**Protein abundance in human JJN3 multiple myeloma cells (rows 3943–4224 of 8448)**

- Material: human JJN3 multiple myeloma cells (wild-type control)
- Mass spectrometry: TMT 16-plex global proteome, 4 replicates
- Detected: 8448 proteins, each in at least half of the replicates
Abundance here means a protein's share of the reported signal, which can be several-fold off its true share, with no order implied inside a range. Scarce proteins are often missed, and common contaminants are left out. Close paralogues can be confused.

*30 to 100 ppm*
- AAAS (Aladin)
- ABL1 (Tyrosine-protein kinase ABL1)
- ACOX3 (Peroxisomal acyl-coenzyme A oxidase 3)
- ADAT2 (tRNA-specific adenosine deaminase 2)
- ALDH4A1 (Delta-1-pyrroline-5-carboxylate dehydrogenase, mitochondrial)
- ALG1 (Chitobiosyldiphosphodolichol beta-mannosyltransferase)
- AMBRA1 (Activating molecule in BECN1-regulated autophagy protein 1)
- ANAPC2 (Anaphase-promoting complex subunit 2)
- ANGEL1 (Protein angel homolog 1)
- AP4E1 (AP-4 complex subunit epsilon-1)
- APAF1 (Apoptotic protease-activating factor 1)
- APOOL (MICOS complex subunit MIC27)
- ARFIP1 (Arfaptin-1)
- ARL6IP4 (ADP-ribosylation factor-like protein 6-interacting protein 4)
- ASPM (Abnormal spindle-like microcephaly-associated protein)
- ATAD2B (ATPase family AAA domain-containing protein 2B)
- ATF2 (Cyclic AMP-dependent transcription factor ATF-2)
- ATF6 (Cyclic AMP-dependent transcription factor ATF-6 alpha)
- ATL2 (Atlastin-2)
- ATP13A3 (Polyamine-transporting ATPase 13A3)
- ATP5IF1 (ATPase inhibitor, mitochondrial)
- ATP6AP2 (Renin receptor)
- ATP7A (Copper-transporting ATPase 1)
- B3GAT3 (Galactosylgalactosylxylosylprotein 3-beta-glucuronosyltransferase 3)
- BAHD1 (Bromo adjacent homology domain-containing 1 protein)
- BCL10 (B-cell lymphoma/leukemia 10)
- BECN1 (Beclin-1)
- BIRC5 (Baculoviral IAP repeat-containing protein 5)
- BLOC1S2 (Biogenesis of lysosome-related organelles complex 1 subunit 2)
- BLOC1S3 (Biogenesis of lysosome-related organelles complex 1 subunit 3)
- BMF (Bcl-2-modifying factor)
- BPHL (Serine hydrolase BPHL)
- C11orf68 (UPF0696 protein C11orf68)
- C2orf49 (Ashwin)
- C5orf22 (UPF0489 protein C5orf22)
- C8orf33 (UPF0488 protein C8orf33)
- CA2 (Carbonic anhydrase 2)
- CCDC134 (Coiled-coil domain-containing protein 134)
- CCDC25 (Coiled-coil domain-containing protein 25)
- CCDC9 (Coiled-coil domain-containing protein 9)
- CCM2 (Cerebral cavernous malformations 2 protein)
- CD38 (ADP-ribosyl cyclase/cyclic ADP-ribose hydrolase 1)
- CD46 (Membrane cofactor protein)
- CDA (Cytidine deaminase)
- CDC20 (Cell division cycle protein 20 homolog)
- CDC23 (Cell division cycle protein 23 homolog)
- CELF1 (CUGBP Elav-like family member 1)
- CEMIP2 (Cell surface hyaluronidase CEMIP2)
- CENPV (Centromere protein V)
- CHCHD6 (MICOS complex subunit MIC25)
- CHMP1A (Charged multivesicular body protein 1A)
- CHSY1 (Chondroitin sulfate synthase 1)
- CLCN3 (H(+)/Cl(-) exchange transporter 3)
- CLEC16A (Protein CLEC16A)
- CLP1 (Polyribonucleotide 5'-hydroxyl-kinase Clp1)
- CLTA (Clathrin light chain A)
- CMSS1 (Protein CMSS1)
- CNOT3 (CCR4-NOT transcription complex subunit 3)
- COBLL1 (Cordon-bleu protein-like 1)
- COQ8A (Atypical kinase COQ8A, mitochondrial)
- COX17 (Cytochrome c oxidase copper chaperone)
- CSTF1 (Cleavage stimulation factor subunit 1)
- CTH (Cystathionine gamma-lyase)
- CTPS2 (CTP synthase 2)
- CTTN (Src substrate cortactin)
- DAGLB (Diacylglycerol lipase-beta)
- DCUN1D1 (DCN1-like protein 1)
- DHTKD1 (2-oxoadipate dehydrogenase complex component E1)
- DNAJB12 (DnaJ homolog subfamily B member 12)
- DPP7 (Dipeptidyl peptidase 2)
- DSTN (Destrin)
- E2F4 (Transcription factor E2F4)
- EFHD2 (EF-hand domain-containing protein D2)
- EHHADH (Peroxisomal bifunctional enzyme)
- ELAVL2/ELAVL4 (ELAV-like protein 2)
- ELMO2 (Engulfment and cell motility protein 2)
- ELP4 (Elongator complex protein 4)
- EOGT (EGF domain-specific O-linked N-acetylglucosamine transferase)
- EPC1 (Enhancer of polycomb homolog 1)
- EPHA3 (Ephrin type-A receptor 3)
- EPS8 (Epidermal growth factor receptor kinase substrate 8)
- ERCC1 (DNA excision repair protein ERCC-1)
- ERH (Enhancer of rudimentary homolog)
- ERMP1 (Endoplasmic reticulum metallopeptidase 1)
- EXD2 (Exonuclease 3'-5' domain-containing protein 2)
- FAHD1 (Oxaloacetate tautomerase FAHD1, mitochondrial)
- FBXO38 (F-box only protein 38)
- FKBP7 (Peptidyl-prolyl cis-trans isomerase FKBP7)
- FKBPL (FK506-binding protein-like)
- FOXRED1 (FAD-dependent oxidoreductase domain-containing protein 1)
- FYTTD1 (UAP56-interacting factor)
- GALK1 (Galactokinase)
- GCFC2 (Intron Large complex component GCFC2)
- GDAP1 (Ganglioside-induced differentiation-associated protein 1)
- GNPDA2 (Glucosamine-6-phosphate deaminase 2)
- GORAB (RAB6-interacting golgin)
- GOSR2 (Golgi SNAP receptor complex member 2)
- GPATCH11 (G patch domain-containing protein 11)
- GPBP1L1 (Vasculin-like protein 1)
- GPS2 (G protein pathway suppressor 2)
- GPX4 (Phospholipid hydroperoxide glutathione peroxidase GPX4)
- GSE1 (Genetic suppressor element 1)
- GSN (Gelsolin)
- GTF2H1 (General transcription factor IIH subunit 1)
- GTPBP3 (5-taurinomethyluridine-[tRNA] synthase subunit GTPB3, mitochondrial)
- GULP1 (PTB domain-containing engulfment adapter protein 1)
- HAUS1 (HAUS augmin-like complex subunit 1)
- HAUS5 (HAUS augmin-like complex subunit 5)
- HAUS7 (HAUS augmin-like complex subunit 7)
- HDAC4 (Histone deacetylase 4)
- HINT2 (Adenosine 5'-monophosphoramidase HINT2)
- HIP1 (Huntingtin-interacting protein 1)
- HJURP (Holliday junction recognition protein)
- HMGN2 (Non-histone chromosomal protein HMG-17)
- HOMER3 (Homer protein homolog 3)
- HSD17B8 ((3R)-3-hydroxyacyl-CoA dehydrogenase)
- IKBIP (Inhibitor of nuclear factor kappa-B kinase-interacting protein)
- IKZF2 (Zinc finger protein Helios)
- INPP5B (Type II inositol 1,4,5-trisphosphate 5-phosphatase)
- INTS9 (Integrator complex subunit 9)
- IRS1 (Insulin receptor substrate 1)
- ITFG1 (T-cell immunomodulatory protein)
- ITPR1 (Inositol 1,4,5-trisphosphate-gated calcium channel ITPR1)
- KANSL1 (KAT8 regulatory NSL complex subunit 1)
- KAT8 (Histone acetyltransferase KAT8)
- KIF3B (Kinesin-like protein KIF3B)
- KMT2E (Inactive histone-lysine N-methyltransferase 2E)
- LAMP1 (Lysosome-associated membrane glycoprotein 1)
- LCMT1 (Leucine carboxyl methyltransferase 1)
- LIMD2 (LIM domain-containing protein 2)
- LSM12 (Protein LSM12)
- MAGT1 (Dolichyl-diphosphooligosaccharide--protein glycosyltransferase subunit MAGT1)
- MAP3K5 (Mitogen-activated protein kinase kinase kinase 5)
- MAPK3 (Mitogen-activated protein kinase 3)
- MAPKAPK2 (MAP kinase-activated protein kinase 2)
- MARCHF5 (E3 ubiquitin-protein ligase MARCHF5)
- MAX (Protein max)
- MBD4 (Methyl-CpG-binding domain protein 4)
- MBOAT7 (Membrane-bound acylglycerophosphatidylinositol O-acyltransferase MBOAT7)
- MCTP2 (Multiple C2 and transmembrane domain-containing protein 2)
- MED27 (Mediator of RNA polymerase II transcription subunit 27)
- METTL1 (tRNA (guanine-N(7)-)-methyltransferase)
- METTL15 (12S rRNA N(4)-cytidine methyltransferase METTL15)
- MKNK1 (MAP kinase-interacting serine/threonine-protein kinase 1)
- MORF4L1 (Mortality factor 4-like protein 1)
- MPHOSPH6 (M-phase phosphoprotein 6)
- MRPL11 (Large ribosomal subunit protein uL11m)
- MRPL17 (Large ribosomal subunit protein bL17m)
- MRPL23 (Large ribosomal subunit protein uL23m)
- MRPL47 (Large ribosomal subunit protein uL29m)
- MRPL58 (Large ribosomal subunit protein mL62)
- MRPS16 (Small ribosomal subunit protein bS16m)
- MRRF (Ribosome-recycling factor, mitochondrial)
- MTHFSD (Methenyltetrahydrofolate synthase domain-containing protein)
- MTNAP1 (Mitochondrial nucleoid-associated protein 1)
- MYDGF (Myeloid-derived growth factor)
- MYOC (Myocilin)
- NAT1 (Arylamine N-acetyltransferase 1)
- NCOA6 (Nuclear receptor coactivator 6)
- NDUFA11 (NADH dehydrogenase [ubiquinone] 1 alpha subcomplex subunit 11)
- NDUFA5 (NADH dehydrogenase [ubiquinone] 1 alpha subcomplex subunit 5)
- NEDD9 (Enhancer of filamentation 1)
- NFKBIB (NF-kappa-B inhibitor beta)
- NHERF2 (Na(+)/H(+) exchange regulatory cofactor NHE-RF2)
- NIPSNAP1 (Protein NipSnap homolog 1)
- NOP16 (Nucleolar protein 16)
- NPC2 (NPC intracellular cholesterol transporter 2)
- NRDE2 (Nuclear exosome regulator NRDE2)
- NUBP1 (Cytosolic Fe-S cluster assembly factor NUBP1)
- NUBP2 (Cytosolic Fe-S cluster assembly factor NUBP2)
- NUP43 (Nucleoporin Nup43)
- OBSCN (Obscurin)
- ODF2 (Outer dense fiber protein 2)
- ORC1 (Origin recognition complex subunit 1)
- OSBPL6 (Oxysterol-binding protein-related protein 6)
- OTUD4 (OTU domain-containing protein 4)
- OTUD6B (Deubiquitinase OTUD6B)
- OXA1L (Mitochondrial inner membrane protein OXA1L)
- PAFAH1B2 (Platelet-activating factor acetylhydrolase IB subunit alpha2)
- PAIP1 (Polyadenylate-binding protein-interacting protein 1)
- PAPOLG (Poly(A) polymerase gamma)
- PARS2 (Probable proline--tRNA ligase, mitochondrial)
- PAWR (PRKC apoptosis WT1 regulator protein)
- PCLAF (PCNA-associated factor)
- PDLIM3 (PDZ and LIM domain protein 3)
- PEDS1 (Plasmanylethanolamine desaturase 1)
- PHAX (Phosphorylated adapter RNA export protein)
- PHKA1 (Phosphorylase b kinase regulatory subunit alpha, skeletal muscle isoform)
- POLR3F (DNA-directed RNA polymerase III subunit RPC6)
- POU2AF1 (POU domain class 2-associating factor 1)
- PPHLN1 (Periphilin-1)
- PPP1R2/PPP1R2B (Protein phosphatase inhibitor 2)
- PRIM2 (DNA primase large subunit)
- PRKRA (Interferon-inducible double-stranded RNA-dependent protein kinase activator A)
- PRMT9 (Protein arginine N-methyltransferase 9)
- PRPF39 (Pre-mRNA-processing factor 39)
- PRSS21 (Testisin)
- PSMB8 (Proteasome subunit beta type-8)
- PTP4A2 (Protein tyrosine phosphatase type IVA 2)
- R3HDM1 (R3H domain-containing protein 1)
- RABAC1 (Prenylated Rab acceptor protein 1)
- RAMAC/RAMACL (RNA guanine-N7 methyltransferase activating subunit)
- RAP2C (Ras-related protein Rap-2c)
- RAPGEF1 (Rap guanine nucleotide exchange factor 1)
- RASA4/RASA4B (Ras GTPase-activating protein 4)
- RBM23 (Probable RNA-binding protein 23)
- RBM3 (RNA-binding protein 3)
- RC3H1 (Roquin-1)
- RDH13 (Retinol dehydrogenase 13)
- REXO1 (RNA exonuclease 1 homolog)
- RIOX1 (Ribosomal oxygenase 1)
- RNF220 (E3 ubiquitin-protein ligase RNF220)
- RPL34 (Large ribosomal subunit protein eL34)
- RSRC2 (Arginine/serine-rich coiled-coil protein 2)
- RSU1 (Ras suppressor protein 1)
- RTN4IP1 (NAD(P)H oxidoreductase RTN4IP1, mitochondrial)
- RTTN (Rotatin)
- RUNX3 (Runt-related transcription factor 3)
- RYBP (RING1 and YY1-binding protein)
- SAP130 (Histone deacetylase complex subunit SAP130)
- SAP30BP (SAP30-binding protein)
- SCO1 (Protein SCO1 homolog, mitochondrial)
- SGO2 (Shugoshin 2)
- SH3GLB1 (Endophilin-B1)
- SIL1 (Nucleotide exchange factor SIL1)
- SLC15A4 (Solute carrier family 15 member 4)
- SLC26A6 (Solute carrier family 26 member 6)
- SLC27A4 (Long-chain fatty acid transport protein 4)
- SLC44A1 (Choline transporter-like protein 1)
- SLIT1 (Slit homolog 1 protein)
- SMAD4 (Mothers against decapentaplegic homolog 4)
- SP110 (Sp110 nuclear body protein)
- SPOUT1 (28S rRNA (uridine-N(3))-methyltransferase)
- SPTLC1 (Serine palmitoyltransferase 1)
- SRSF6 (Serine/arginine-rich splicing factor 6)
- SSR4 (Translocon-associated protein subunit delta)
- STX12 (Syntaxin-12)
- SUMO4 (Small ubiquitin-related modifier 4)
- SYNJ1 (Synaptojanin-1)
- TBC1D1 (TBC1 domain family member 1)
- TEX264 (Testis-expressed protein 264)
- TFB2M (Dimethyladenosine transferase 2, mitochondrial)
- THOC3 (THO complex subunit 3)
- THTPA (Thiamine-triphosphatase)
- TIGAR (Fructose-2,6-bisphosphatase TIGAR)
- TIMM50 (Mitochondrial import inner membrane translocase subunit TIM50)
- TMED1 (Transmembrane emp24 domain-containing protein 1)
- TMEM230 (Transmembrane protein 230)
- TMEM30A (Cell cycle control protein 50A)
- TMEM38B (Trimeric intracellular cation channel type B)
- TNRC18 (Trinucleotide repeat-containing gene 18 protein)
- TNRC6C (Trinucleotide repeat-containing gene 6C protein)
- TOM1L2 (TOM1-like protein 2)
- TP53RK (EKC/KEOPS complex subunit TP53RK)
- TRIM27 (Zinc finger protein RFP)
- TSC1 (Hamartin)
- TSG101 (Tumor susceptibility gene 101 protein)
- TTC28 (Tetratricopeptide repeat protein 28)
- TTF1 (Transcription termination factor 1)
- TTI2 (TELO2-interacting protein 2)
- TUBG1 (Tubulin gamma-1 chain)
- UBAC1 (Ubiquitin-associated domain-containing protein 1)
- UBAP1 (Ubiquitin-associated protein 1)
- UQCC2 (Ubiquinol-cytochrome c reductase complex assembly factor 2)
- URI1 (Unconventional prefoldin RPB5 interactor 1)
- USP11 (Ubiquitin carboxyl-terminal hydrolase 11)
- USP20 (Ubiquitin carboxyl-terminal hydrolase 20)
- USP3 (Ubiquitin carboxyl-terminal hydrolase 3)
- VAV2 (Guanine nucleotide exchange factor VAV2)
- WDR37 (WD repeat-containing protein 37)
- WDR47 (WD repeat-containing protein 47)
- WNT10A (Protein Wnt-10a)
- WWC3 (Protein WWC3)
- YTHDF1 (YTH domain-containing family protein 1)
- YY1 (Transcriptional repressor protein YY1)
- ZBTB7A (Zinc finger and BTB domain-containing protein 7A)
- ZFYVE26 (Zinc finger FYVE domain-containing protein 26)
- ZNF143 (Zinc finger protein 143)
- ZNF384 (Zinc finger protein 384)
- ZNF407 (Zinc finger protein 407)
- ZNF451 (E3 SUMO-protein ligase ZNF451)
- ZNHIT2 (Zinc finger HIT domain-containing protein 2)